## TGGT1_310040, Putative ubiquitin conjugating enzyme E2 in Toxoplasma gondii

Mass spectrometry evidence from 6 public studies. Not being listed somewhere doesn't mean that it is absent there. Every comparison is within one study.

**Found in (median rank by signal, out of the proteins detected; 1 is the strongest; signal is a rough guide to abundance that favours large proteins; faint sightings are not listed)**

tachyzoites — no. 690 of 4400 (3 studies, 490 to 1000)
cultured cells — no. 750 of 2600 (1 study)

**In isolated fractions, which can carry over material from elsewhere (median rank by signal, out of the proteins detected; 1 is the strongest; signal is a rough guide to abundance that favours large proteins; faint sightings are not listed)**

tachyzoites, vesicle-depleted supernatant — no. 72 of 510 (1 study)

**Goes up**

Toxoplasma gondii infection vs uninfected [cultured human cells]: quantified only in infected (n=6)